GH18 domain-containing protein (LOC101257783), Solanum lycopersicum

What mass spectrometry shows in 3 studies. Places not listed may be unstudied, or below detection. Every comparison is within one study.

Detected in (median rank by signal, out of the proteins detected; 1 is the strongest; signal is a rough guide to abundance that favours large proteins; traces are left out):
• leaf [#700 of 2100 (1 study)]

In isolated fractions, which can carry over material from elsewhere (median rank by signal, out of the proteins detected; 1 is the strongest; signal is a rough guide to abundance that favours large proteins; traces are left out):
• leaf, apoplast [#30 of 520 (1 study)]
• phloem exudate [#540 of 1900 (1 study)]